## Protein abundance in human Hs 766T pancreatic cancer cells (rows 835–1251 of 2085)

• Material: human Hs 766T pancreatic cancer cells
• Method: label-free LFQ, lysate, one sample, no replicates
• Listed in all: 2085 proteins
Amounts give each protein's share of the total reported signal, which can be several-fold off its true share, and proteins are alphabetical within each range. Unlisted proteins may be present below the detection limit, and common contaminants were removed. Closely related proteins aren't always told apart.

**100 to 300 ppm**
• ACAA2, 3-ketoacyl-CoA thiolase, mitochondrial [P42765]
• ACAT2, Acetyl-CoA acetyltransferase, cytosolic [Q9BWD1]
• ADSL, Adenylosuccinate lyase [P30566]
• AKR1C2, Aldo-keto reductase family 1 member C2 [P52895]
• ALDH9A1, 4-trimethylaminobutyraldehyde dehydrogenase [P49189]
• ALYREF, THO complex subunit 4 [Q86V81]
• ANP32E, Acidic leucine-rich nuclear phosphoprotein 32 family member E [Q9BTT0]
• API5, Apoptosis inhibitor 5 [Q9BZZ5]
• APMAP, Adipocyte plasma membrane-associated protein [Q9HDC9]
• ARF5, ADP-ribosylation factor 5 [P84085]
• ARHGAP18, Rho GTPase-activating protein 18 [Q8N392]
• ATP1B3, Sodium/potassium-transporting ATPase subunit beta-3 [P54709]
• ATP5F1C, ATP synthase F(1) complex subunit gamma, mitochondrial [P36542]
• ATP5PB, ATP synthase peripheral stalk subunit b, mitochondrial [P24539]
• ATP5PF, ATP synthase peripheral stalk subunit F6, mitochondrial [P18859]
• BAG3, BAG family molecular chaperone regulator 3 [O95817]
• BCAP31, B-cell receptor-associated protein 31 [P51572]
• BLVRB, Flavin reductase (NADPH) [P30043]
• CAMK2D, Calcium/calmodulin-dependent protein kinase type II subunit delta [Q13557]
• CBFB, Core-binding factor subunit beta [Q13951]
• CD99, CD99 antigen [P14209]
• CDV3, Protein CDV3 homolog [Q9UKY7]
• CNBP, CCHC-type zinc finger nucleic acid binding protein [P62633]
• CNN3, Calponin-3 [Q15417]
• COX5B, Cytochrome c oxidase subunit 5B, mitochondrial [P10606]
• CPNE2, Copine-2 [Q96FN4]
• CPSF6, Cleavage and polyadenylation specificity factor subunit 6 [Q16630]
• CRIP2, Cysteine-rich protein 2 [P52943]
• CSNK2A1/CSNK2A3, Casein kinase II subunit alpha [P68400]
• CTSB, Cathepsin B [P07858]
• DCTN1, Dynactin subunit 1 [Q14203]
• DDAH1, N(G),N(G)-dimethylarginine dimethylaminohydrolase 1 [O94760]
• DDX19A/DDX19B/DDX25, ATP-dependent RNA helicase DDX19A [Q9NUU7]
• DDX46, Probable ATP-dependent RNA helicase DDX46 [Q7L014]
• DDX6, Probable ATP-dependent RNA helicase DDX6 [P26196]
• DECR1, 2,4-dienoyl-CoA reductase [(3E)-enoyl-CoA-producing], mitochondrial [Q16698]
• DLAT, Dihydrolipoyllysine-residue acetyltransferase component of pyruvate dehydrogenase complex, mitochondrial [P10515]
• DUT, Deoxyuridine 5'-triphosphate nucleotidohydrolase, mitochondrial [P33316]
• DYNC1I2, Cytoplasmic dynein 1 intermediate chain 2 [Q13409]
• EBNA1BP2, Probable rRNA-processing protein EBP2 [Q99848]
• ECH1, Delta(3,5)-Delta(2,4)-dienoyl-CoA isomerase, mitochondrial [Q13011]
• EDF1, Endothelial differentiation-related factor 1 [O60869]
• EIF1, Eukaryotic translation initiation factor 1 [P41567]
• EIF1AX/EIF1AY, Eukaryotic translation initiation factor 1A, X-chromosomal [P47813]
• EIF3J, Eukaryotic translation initiation factor 3 subunit J [O75822]
• EIF3K, Eukaryotic translation initiation factor 3 subunit K [Q9UBQ5]
• EIF3M, Eukaryotic translation initiation factor 3 subunit M [Q7L2H7]
• EIF5B, Eukaryotic translation initiation factor 5B [O60841]
• FAM120A/FAM120A2P, Constitutive coactivator of PPAR-gamma-like protein 1 [Q9NZB2]
• FARSA, Phenylalanine--tRNA ligase alpha subunit [Q9Y285]
• FAU, Ubiquitin-like FUBI-ribosomal protein eS30 fusion protein [P62861]
• FKBP3, Peptidyl-prolyl cis-trans isomerase FKBP3 [Q00688]
• FUBP3, Far upstream element-binding protein 3 [Q96I24]
• GOLGA3, Golgin subfamily A member 3 [Q08378]
• GORASP2, Golgi reassembly-stacking protein 2 [Q9H8Y8]
• GUK1, Guanylate kinase [Q16774]
• H2AZ2/H2AZ1, Histone H2A.V [Q71UI9]
• HADH, Hydroxyacyl-coenzyme A dehydrogenase, mitochondrial [Q16836]
• HDAC1, Histone deacetylase 1 [Q13547]
• HLA-B/HLA-G, HLA class I histocompatibility antigen, B alpha chain [P01889]
• HNRNPH2, Heterogeneous nuclear ribonucleoprotein H2 [P55795]
• HNRNPUL1, Heterogeneous nuclear ribonucleoprotein U-like protein 1 [Q9BUJ2]
• IARS2, Isoleucine--tRNA ligase, mitochondrial [Q9NSE4]
• IDE, Insulin-degrading enzyme [P14735]
• IDH3A, Isocitrate dehydrogenase [NAD] subunit alpha, mitochondrial [P50213]
• IFI16/PYHIN1, Gamma-interferon-inducible protein 16 [Q16666]
• IFIT3, Interferon-induced protein with tetratricopeptide repeats 3 [O14879]
• IL18, Interleukin-18 [Q14116]
• IPO4, Importin-4 [Q8TEX9]
• IPO9, Importin-9 [Q96P70]
• ISG15, Ubiquitin-like protein ISG15 [P05161]
• JPT2, Jupiter microtubule associated homolog 2 [Q9H910]
• KCTD12/KCTD16, BTB/POZ domain-containing protein KCTD12 [Q96CX2]
• LAMP2, Lysosome-associated membrane glycoprotein 2 [P13473]
• LGALS3, Galectin-3 [P17931]
• LIMA1, LIM domain and actin-binding protein 1 [Q9UHB6]
• LRRC59, Leucine-rich repeat-containing protein 59 [Q96AG4]
• LYPLA1, Acyl-protein thioesterase 1 [O75608]
• MACROH2A1, Core histone macro-H2A.1 [O75367]
• MAGOHB, Protein mago nashi homolog 2 [Q96A72]
• MAP2K1, Dual specificity mitogen-activated protein kinase kinase 1 [Q02750]
• MAPK1, Mitogen-activated protein kinase 1 [P28482]
• MAT2B, Methionine adenosyltransferase 2 subunit beta [Q9NZL9]
• MBNL1, Muscleblind-like protein 1 [Q9NR56]
• MCM4/MCM8, DNA replication licensing factor MCM4 [P33991]
• MYBBP1A, Myb-binding protein 1A [Q9BQG0]
• NDUFA5, NADH dehydrogenase [ubiquinone] 1 alpha subcomplex subunit 5 [Q16718]
• NME1, Nucleoside diphosphate kinase A [P15531]
• NOLC1, Nucleolar and coiled-body phosphoprotein 1 [Q14978]
• NOP58, Nucleolar protein 58 [Q9Y2X3]
• NPC1, NPC intracellular cholesterol transporter 1 [O15118]
• NUDCD1, NudC domain-containing protein 1 [Q96RS6]
• NUDT5, ADP-sugar pyrophosphatase [Q9UKK9]
• OGDH/OGDHL, 2-oxoglutarate dehydrogenase complex component E1 [Q02218]
• OXCT1/OXCT2, Succinyl-CoA:3-ketoacid coenzyme A transferase 1, mitochondrial [P55809]
• PAFAH1B1, Platelet-activating factor acetylhydrolase IB subunit beta [P43034]
• PDAP1, 28 kDa heat- and acid-stable phosphoprotein [Q13442]
• PDCD5, Programmed cell death protein 5 [O14737]
• PDHA1/PDHA2, Pyruvate dehydrogenase E1 component subunit alpha, somatic form, mitochondrial [P08559]
• PDXK, Pyridoxal kinase [O00764]
• PFDN6, Prefoldin subunit 6 [O15212]
• PFN2, Profilin-2 [P35080]
• PITPNB, Phosphatidylinositol transfer protein beta isoform [P48739]
• PMPCA, Mitochondrial-processing peptidase subunit alpha [Q10713]
• PPM1G, Protein phosphatase 1G [O15355]
• PPP1R12A/PPP1R12B, Protein phosphatase 1 regulatory subunit 12A [O14974]
• PPP2R2A/PPP2R2B/PPP2R2C, Serine/threonine-protein phosphatase 2A 55 kDa regulatory subunit B alpha isoform [P63151]
• PRMT5, Protein arginine N-methyltransferase 5 [O14744]
• PSMD12, 26S proteasome non-ATPase regulatory subunit 12 [O00232]
• RAB10, Ras-related protein Rab-10 [P61026]
• RAB5C, Ras-related protein Rab-5C [P51148]
• RAB7A, Ras-related protein Rab-7a [P51149]
• RAD50, DNA repair protein RAD50 [Q92878]
• RB1, Retinoblastoma-associated protein [P06400]
• RBBP7, Histone-binding protein RBBP7 [Q16576]
• RBM39/RBM23, RNA-binding protein 39 [Q14498]
• RPRD1B, Regulation of nuclear pre-mRNA domain-containing protein 1B [Q9NQG5]
• RTN4, Reticulon-4 [Q9NQC3]
• RTRAF, RNA transcription, translation and transport factor protein [Q9Y224]
• SARNP, SAP domain-containing ribonucleoprotein [P82979]
• SERPINB6, Serpin B6 [P35237]
• SMC1A, Structural maintenance of chromosomes protein 1A [Q14683]
• SMC2, Structural maintenance of chromosomes protein 2 [O95347]
• SNRPA1, U2 small nuclear ribonucleoprotein A' [P09661]
• SNRPG/SNRPGP15, Small nuclear ribonucleoprotein G [P62308]
• SNX12, Sorting nexin-12 [Q9UMY4]
• SNX3, Sorting nexin-3 [O60493]
• SORD, Sorbitol dehydrogenase [Q00796]
• SPR, Sepiapterin reductase [P35270]
• SQSTM1, Sequestosome-1 [Q13501]
• SRI, Sorcin [P30626]
• SRP14, Signal recognition particle 14 kDa protein [P37108]
• SRP72, Signal recognition particle subunit SRP72 [O76094]
• SRP9, Signal recognition particle 9 kDa protein [P49458]
• SRRM2, Serine/arginine repetitive matrix protein 2 [Q9UQ35]
• SRRT, Serrate RNA effector molecule homolog [Q9BXP5]
• STAT3, Signal transducer and activator of transcription 3 [P40763]
• STK24, Serine/threonine-protein kinase 24 [Q9Y6E0]
• SUCLA2, Succinate--CoA ligase [ADP-forming] subunit beta, mitochondrial [Q9P2R7]
• TBCB, Tubulin-folding cofactor B [Q99426]
• TCEA1/TCEA2, Transcription elongation factor A protein 1 [P23193]
• TFG, Protein TFG [Q92734]
• TIMP3, Metalloproteinase inhibitor 3 [P35625]
• TNS4, Tensin-4 [Q8IZW8]
• TWF1, Twinfilin-1 [Q12792]
• UAP1, UDP-N-acetylhexosamine pyrophosphorylase [Q16222]
• UBA2, SUMO-activating enzyme subunit 2 [Q9UBT2]
• UBA6, Ubiquitin-like modifier-activating enzyme 6 [A0AVT1]
• UBE2M, NEDD8-conjugating enzyme Ubc12 [P61081]
• UBXN1, UBX domain-containing protein 1 [Q04323]
• UCHL5, Ubiquitin carboxyl-terminal hydrolase isozyme L5 [Q9Y5K5]
• UFM1, Ubiquitin-fold modifier 1 [P61960]
• UGP2, UTP--glucose-1-phosphate uridylyltransferase [Q16851]
• UPF1, Regulator of nonsense transcripts 1 [Q92900]
• VPS26A, Vacuolar protein sorting-associated protein 26A [O75436]
• XPNPEP1, Xaa-Pro aminopeptidase 1 [Q9NQW7]

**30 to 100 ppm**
• ABRACL, Costars family protein ABRACL [Q9P1F3]
• ACIN1, Apoptotic chromatin condensation inducer in the nucleus [Q9UKV3]
• ACO1/PDE2A, Cytoplasmic aconitate hydratase [P21399]
• ACSL3, Fatty acid CoA ligase Acsl3 [O95573]
• ACSL4, Long-chain-fatty-acid--CoA ligase 4 [O60488]
• ADRM1, Proteasomal ubiquitin receptor ADRM1 [Q16186]
• AFAP1L2, Actin filament-associated protein 1-like 2 [Q8N4X5]
• AIP, AH receptor-interacting protein [O00170]
• ALDH2, Aldehyde dehydrogenase, mitochondrial [P05091]
• ALDOC, Fructose-bisphosphate aldolase C [P09972]
• AMPD2, AMP deaminase 2 [Q01433]
• AP1B1, AP-1 complex subunit beta-1 [Q10567]
• AP1G1, AP-1 complex subunit gamma-1 [O43747]
• APEH, Acylamino-acid-releasing enzyme [P13798]
• APOL2, Apolipoprotein L2 [Q9BQE5]
• ARF6, ADP-ribosylation factor 6 [P62330]
• ASNS, Asparagine synthetase [glutamine-hydrolyzing] [P08243]
• ATP5F1EP2/ATP5F1E, ATP synthase subunit epsilon-like protein, mitochondrial [Q5VTU8]
• ATP6V1C1, V-type proton ATPase subunit C 1 [P21283]
• ATP6V1E1/ATP6V1E2, V-type proton ATPase subunit E 1 [P36543]
• ATXN10, Ataxin-10 [Q9UBB4]
• ATXN2L, Ataxin-2-like protein [Q8WWM7]
• BAG2, BAG family molecular chaperone regulator 2 [O95816]
• BCL2L1, Bcl-2-like protein 1 [Q07817]
• BCLAF1, Bcl-2-associated transcription factor 1 [Q9NYF8]
• BID, BH3-interacting domain death agonist [P55957]
• BLVRA, Biliverdin reductase A [P53004]
• BOP1, Ribosome biogenesis protein BOP1 [Q14137]
• BPNT1, 3'(2'),5'-bisphosphate nucleotidase 1 [O95861]
• BRIX1, Ribosome biogenesis protein BRX1 homolog [Q8TDN6]
• CASP8, Caspase-8 [Q14790]
• CBX5, Chromobox protein homolog 5 [P45973]
• CHCHD2/CHCHD2P9, Coiled-coil-helix-coiled-coil-helix domain-containing protein 2 [Q9Y6H1]
• CHCHD3, MICOS complex subunit MIC19 [Q9NX63]
• CHORDC1, Cysteine and histidine-rich domain-containing protein 1 [Q9UHD1]
• CIAPIN1, Anamorsin [Q6FI81]
• CKAP4, Cytoskeleton-associated protein 4 [Q07065]
• CKAP5, Cytoskeleton-associated protein 5 [Q14008]
• CLU, Clusterin [P10909]
• CLUH/PCDHAC2, Clustered mitochondria protein homolog [O75153]
• CMBL, Carboxymethylenebutenolidase homolog [Q96DG6]
• CNDP2, Cytosolic non-specific dipeptidase [Q96KP4]
• COPS3, COP9 signalosome complex subunit 3 [Q9UNS2]
• COPS4, COP9 signalosome complex subunit 4 [Q9BT78]
• CORO7/PAM16, Coronin-7 [P57737]
• CRK, Adapter molecule crk [P46108]
• CRTAP, Cartilage-associated protein [O75718]
• CRYZ, Quinone oxidoreductase [Q08257]
• CSNK2A2, Casein kinase II subunit alpha' [P19784]
• CSNK2B, Casein kinase II subunit beta [P67870]
• CSTF2/CSTF2T, Cleavage stimulation factor subunit 2 [P33240]
• CTBP1, C-terminal-binding protein 1 [Q13363]
• CUTA, Protein CutA [O60888]
• CYB5B, Cytochrome b5 type B [O43169]
• CYB5R3, NADH-cytochrome b5 reductase 3 [P00387]
• CYC1, Cytochrome c1, heme protein, mitochondrial [P08574]
• CYFIP1/CYFIP2, Cytoplasmic FMR1-interacting protein 1 [Q7L576]
• DAZAP1, DAZ-associated protein 1 [Q96EP5]
• DBN1, Drebrin [Q16643]
• DCTPP1, dCTP pyrophosphatase 1 [Q9H773]
• DDOST, Dolichyl-diphosphooligosaccharide--protein glycosyltransferase 48 kDa subunit [P39656]
• DDX18, ATP-dependent RNA helicase DDX18 [Q9NVP1]
• DGKA, Diacylglycerol kinase alpha [P23743]
• DKC1, H/ACA ribonucleoprotein complex subunit DKC1 [O60832]
• DNAJB1, DnaJ homolog subfamily B member 1 [P25685]
• DNAJC9, DnaJ homolog subfamily C member 9 [Q8WXX5]
• DNM2/DNM3, Dynamin-2 [P50570]
• DR1, Protein Dr1 [Q01658]
• DSG2, Desmoglein-2 [Q14126]
• DSP, Desmoplakin [P15924]
• DYNLRB1/DYNLRB2, Dynein light chain roadblock-type 1 [Q9NP97]
• ECE1, Endothelin-converting enzyme 1 [P42892]
• ECI1, Enoyl-CoA delta isomerase 1, mitochondrial [P42126]
• ECPAS, Proteasome adapter and scaffold protein ECM29 [Q5VYK3]
• EEF1E1, Eukaryotic translation elongation factor 1 epsilon-1 [O43324]
• EIF2AK2, Interferon-induced, double-stranded RNA-activated protein kinase [P19525]
• EIF4E/EIF4E1B, Eukaryotic translation initiation factor 4E [P06730]
• EIF5, Eukaryotic translation initiation factor 5 [P55010]
• ELP1, Elongator complex protein 1 [O95163]
• ERO1A/ERO1B, ERO1-like protein alpha [Q96HE7]
• FAM136A, Protein FAM136A [Q96C01]
• FBP1, Fructose-1,6-bisphosphatase 1 [P09467]
• FERMT1, Fermitin family homolog 1 [Q9BQL6]
• FHL2, Four and a half LIM domains protein 2 [Q14192]
• FKBP10, Peptidyl-prolyl cis-trans isomerase FKBP10 [Q96AY3]
• FKBP2, Peptidyl-prolyl cis-trans isomerase FKBP2 [P26885]
• GFM1, Elongation factor G, mitochondrial [Q96RP9]
• GFUS, GDP-L-fucose synthase [Q13630]
• GGCT, Gamma-glutamylcyclotransferase [O75223]
• GLOD4, Glyoxalase domain-containing protein 4 [Q9HC38]
• GNAS, Guanine nucleotide-binding protein G(s) subunit alpha isoforms short [P63092]
• GPC1, Glypican-1 [P35052]
• GPS1, COP9 signalosome complex subunit 1 [Q13098]
• GRB2, Growth factor receptor-bound protein 2 [P62993]
• GRSF1, G-rich sequence factor 1 [Q12849]
• GSTK1, Glutathione S-transferase kappa 1 [Q9Y2Q3]
• GTF2I, General transcription factor II-I [P78347]
• H1-0, Histone H1.0 [P07305]
• H1-2/H1-1/H1-6, Histone H1.2 [P16403]
• HAT1, Histone acetyltransferase type B catalytic subunit [O14929]
• HEBP1, Heme-binding protein 1 [Q9NRV9]
• HK2/HK3, Hexokinase-2 [P52789]
• HMGA1, High mobility group protein HMG-I/HMG-Y [P17096]
• HMGB2, High mobility group protein B2 [P26583]
• HMGCS1/HMGCS2, Hydroxymethylglutaryl-CoA synthase, cytoplasmic [Q01581]
• HMGN2/HMGN3, Non-histone chromosomal protein HMG-17 [P05204]
• HPCAL1/HPCA/NCALD, Hippocalcin-like protein 1 [P37235]
• HSBP1, Heat shock factor-binding protein 1 [O75506]
• HSD17B2, 17-beta-hydroxysteroid dehydrogenase type 2 [P37059]
• HSPA4L, Heat shock 70 kDa protein 4L [O95757]
• IDH2, Isocitrate dehydrogenase [NADP], mitochondrial [P48735]
• IFIT1/IFIT1B, Antiviral innate immune response effector IFIT1 [P09914]
• IGF2BP3, Insulin-like growth factor 2 mRNA-binding protein 3 [O00425]
• ITGA3, Integrin alpha-3 [P26006]
• KPNA3, Importin subunit alpha-4 [O00505]
• KTN1/MARF1, Kinectin [Q86UP2]
• LARP1/LARP1B, La-related protein 1 [Q6PKG0]
• LGALS3BP, Galectin-3-binding protein [Q08380]
• LMAN2, Vesicular integral-membrane protein VIP36 [Q12907]
• LMO7, LIM domain only protein 7 [Q8WWI1]
• LONP1, Lon protease homolog, mitochondrial [P36776]
• LYPLA2, Acyl-protein thioesterase 2 [O95372]
• LZIC, Protein LZIC [Q8WZA0]
• MARCKSL1, MARCKS-related protein [P49006]
• MCM5, DNA replication licensing factor MCM5 [P33992]
• METAP1, Methionine aminopeptidase 1 [P53582]
• MIX23, Protein MIX23 [Q4VC31]
• MLKL, Mixed lineage kinase domain-like protein [Q8NB16]
• MRPL12, Large ribosomal subunit protein bL12m [P52815]
• MSH2, DNA mismatch repair protein Msh2 [P43246]
• MT1E/MT1M/MT1L/…, Metallothionein-1E [P04732]
• MTHFD2, Bifunctional methylenetetrahydrofolate dehydrogenase/cyclohydrolase, mitochondrial [P13995]
• MYDGF, Myeloid-derived growth factor [Q969H8]
• NAA10, N-alpha-acetyltransferase 10 [P41227]
• NAPA/NAPB, Alpha-soluble NSF attachment protein [P54920]
• NAT10, RNA cytidine acetyltransferase [Q9H0A0]
• NCEH1, Neutral cholesterol ester hydrolase 1 [Q6PIU2]
• NDRG1, Protein NDRG1 [Q92597]
• NDUFAB1, Acyl carrier protein, mitochondrial [O14561]
• NDUFS1, NADH-ubiquinone oxidoreductase 75 kDa subunit, mitochondrial [P28331]
• NDUFS3, NADH dehydrogenase [ubiquinone] iron-sulfur protein 3, mitochondrial [O75489]
• NEDD8, Ubiquitin-like protein NEDD8 [Q15843]
• NEK7/NEK6, Serine/threonine-protein kinase Nek7 [Q8TDX7]
• NHERF1, Na(+)/H(+) exchange regulatory cofactor NHE-RF1 [O14745]
• NNMT, Nicotinamide N-methyltransferase [P40261]
• NOP2, 28S rRNA (cytosine(4447)-C(5))-methyltransferase [P46087]
• NPLOC4, Nuclear protein localization protein 4 homolog [Q8TAT6]
• NUP205, Nuclear pore complex protein Nup205 [Q92621]
• OAS3, 2'-5'-oligoadenylate synthase 3 [Q9Y6K5]
• P4HA1, Prolyl 4-hydroxylase subunit alpha-1 [P13674]
• PABPN1/BCL2L2/PABPN1L, Polyadenylate-binding protein 2 [Q86U42]
• PAFAH1B3, Platelet-activating factor acetylhydrolase IB subunit alpha1 [Q15102]
• PARP4, Protein mono-ADP-ribosyltransferase PARP4 [Q9UKK3]
• PBK, Lymphokine-activated killer T-cell-originated protein kinase [Q96KB5]
• PCMT1, Protein-L-isoaspartate(D-aspartate) O-methyltransferase [P22061]
• PCYT1A/PCYT1B, Choline-phosphate cytidylyltransferase A [P49585]
• PDLIM7, PDZ and LIM domain protein 7 [Q9NR12]
• PEA15, Astrocytic phosphoprotein PEA-15 [Q15121]
• PEPD, Xaa-Pro dipeptidase [P12955]
• PFDN1, Prefoldin subunit 1 [O60925]
• PFDN4, Prefoldin subunit 4 [Q9NQP4]
• PFKL, ATP-dependent 6-phosphofructokinase, liver type [P17858]
• PFKM, ATP-dependent 6-phosphofructokinase, muscle type [P08237]
• PHF5A, PHD finger-like domain-containing protein 5A [Q7RTV0]
• PHPT1, 14 kDa phosphohistidine phosphatase [Q9NRX4]
• PICALM/SNAP91, Phosphatidylinositol-binding clathrin assembly protein [Q13492]
• PLAA, Phospholipase A-2-activating protein [Q9Y263]
• PMPCB, Mitochondrial-processing peptidase subunit beta [O75439]
• PPIH, Peptidyl-prolyl cis-trans isomerase H [O43447]
• PPME1, Protein phosphatase methylesterase 1 [Q9Y570]
• PPP1CB, Serine/threonine-protein phosphatase PP1-beta catalytic subunit [P62140]
• PPP1CC, Serine/threonine-protein phosphatase PP1-gamma catalytic subunit [P36873]
• PPP1R18, Phostensin [Q6NYC8]
• PPP1R7, Protein phosphatase 1 regulatory subunit 7 [Q15435]
• PPP5C, Serine/threonine-protein phosphatase 5 [P53041]
• PRKAR1A, cAMP-dependent protein kinase type I-alpha regulatory subunit [P10644]
• PRKAR2A, cAMP-dependent protein kinase type II-alpha regulatory subunit [P13861]
• PROCR, Endothelial protein C receptor [Q9UNN8]
• PRPS2, Ribose-phosphate pyrophosphokinase 2 [P11908]
• PSMB9, Proteasome subunit beta type-9 [P28065]
• PSMD10, 26S proteasome non-ATPase regulatory subunit 10 [O75832]
• PSMD8, 26S proteasome non-ATPase regulatory subunit 8 [P48556]
• PSME3, Proteasome activator complex subunit 3 [P61289]
• PSMF1, Proteasome inhibitor PI31 subunit [Q92530]
• PSPC1, Paraspeckle component 1 [Q8WXF1]
• PTMS, Parathymosin [P20962]
• PTPA, Serine/threonine-protein phosphatase 2A activator [Q15257]
• PXN, Paxillin [P49023]
• PYCR2, Pyrroline-5-carboxylate reductase 2 [Q96C36]
• RAB1B/RAB1C, Ras-related protein Rab-1B [Q9H0U4]
• RANBP2/RGPD3/RGPD4/…, E3 SUMO-protein ligase RanBP2 [P49792]
• RBX1, E3 ubiquitin-protein ligase RBX1 [P62877]
• RDX, Radixin [P35241]
• RECQL, ATP-dependent DNA helicase Q1 [P46063]
• RELA, Transcription factor p65 [Q04206]
• RHOC, Rho-related GTP-binding protein RhoC [P08134]
• RPA1, Replication protein A 70 kDa DNA-binding subunit [P27694]
• RPL38, Large ribosomal subunit protein eL38 [P63173]
• RPN2, Dolichyl-diphosphooligosaccharide--protein glycosyltransferase subunit 2 [P04844]
• RRM1, Ribonucleoside-diphosphate reductase large subunit [P23921]
• RSU1, Ras suppressor protein 1 [Q15404]
• SAP18, Histone deacetylase complex subunit SAP18 [O00422]
• SDHB, Succinate dehydrogenase [ubiquinone] iron-sulfur subunit, mitochondrial [P21912]
• SEC24C, Protein transport protein Sec24C [P53992]
• SF3B4, Splicing factor 3B subunit 4 [Q15427]
• SFXN1, Sideroflexin-1 [Q9H9B4]
• SGTA, Small glutamine-rich tetratricopeptide repeat-containing protein alpha [O43765]
• SH3BGRL, Adapter SH3BGRL [O75368]
• SH3GL1/SH3GL2/SH3GL3, Endophilin-A2 [Q99961]
• SKIC8, Superkiller complex protein 8 [Q9GZS3]
• SLC1A5, Neutral amino acid transporter B(0) [Q15758]
• SLC25A24, Mitochondrial adenyl nucleotide antiporter SLC25A24 [Q6NUK1]
• SNRPA, U1 small nuclear ribonucleoprotein A [P09012]
• SNRPC, U1 small nuclear ribonucleoprotein C [P09234]
• SNX1, Sorting nexin-1 [Q13596]
• SPATS2L, SPATS2-like protein [Q9NUQ6]
• SRP68, Signal recognition particle subunit SRP68 [Q9UHB9]
• SRSF10/SRSF12, Serine/arginine-rich splicing factor 10 [O75494]
• SRSF9, Serine/arginine-rich splicing factor 9 [Q13242]
• SSR4, Translocon-associated protein subunit delta [P51571]
• STUB1, E3 ubiquitin-protein ligase CHIP [Q9UNE7]
• SUCLG1, Succinate--CoA ligase [ADP/GDP-forming] subunit alpha, mitochondrial [P53597]
• SUMO1/SUMO1P1, Small ubiquitin-related modifier 1 [P63165]
• SYPL1, Synaptophysin-like protein 1 [Q16563]
• TBL1XR1, F-box-like/WD repeat-containing protein TBL1XR1 [Q9BZK7]
• TCOF1, Treacle protein [Q13428]
• THBD, Thrombomodulin [P07204]
• THBS1, Thrombospondin-1 [P07996]
• THOC2, THO complex subunit 2 [Q8NI27]
• THOP1, Thimet oligopeptidase [P52888]
• TIAL1, Nucleolysin TIAR [Q01085]
• TJP2, Tight junction protein 2 [Q9UDY2]
• TMED9, Transmembrane emp24 domain-containing protein 9 [Q9BVK6]
• TOMM22, Mitochondrial import receptor subunit TOM22 homolog [Q9NS69]
• TOMM40, Mitochondrial import receptor subunit TOM40 homolog [O96008]
• TOMM70, Mitochondrial import receptor subunit TOM70 [O94826]
• TPM1, Tropomyosin alpha-1 chain [P09493]
• TRIP6, Thyroid receptor-interacting protein 6 [Q15654]
• TSN, Translin [Q15631]
• TTC1/TBC1D2, Tetratricopeptide repeat protein 1 [Q99614]
• TUBG1/TUBG2, Tubulin gamma-1 chain [P23258]
• TWF2/TLR9, Twinfilin-2 [Q6IBS0]
• TXNDC12, Thioredoxin domain-containing protein 12 [O95881]
• UBE2C, Ubiquitin-conjugating enzyme E2 C [O00762]
• UBE2K, Ubiquitin-conjugating enzyme E2 K [P61086]
• UMPS, Uridine 5'-monophosphate synthase [P11172]
• UQCRB, Cytochrome b-c1 complex subunit 7 [P14927]
• UQCRFS1/UQCRFS1P1, Cytochrome b-c1 complex subunit Rieske, mitochondrial [P47985]
• USP7, Ubiquitin carboxyl-terminal hydrolase 7 [Q93009]
• VAT1, Synaptic vesicle membrane protein VAT-1 homolog [Q99536]
• VPS29, Vacuolar protein sorting-associated protein 29 [Q9UBQ0]
• WASHC4, WASH complex subunit 4 [Q2M389]
• XPO7/RANBP17, Exportin-7 [Q9UIA9]
• XPOT, Exportin-T [O43592]
• XRN2, 5'-3' exoribonuclease 2 [Q9H0D6]
• YAP1, Transcriptional coactivator YAP1 [P46937]
• YBX3, Y-box-binding protein 3 [P16989]
• ZC3HAV1, Zinc finger CCCH-type antiviral protein 1 [Q7Z2W4]
• ZNF207, BUB3-interacting and GLEBS motif-containing protein ZNF207 [O43670]
• ZRANB2, Zinc finger Ran-binding domain-containing protein 2 [O95218]
• ZYX, Zyxin [Q15942]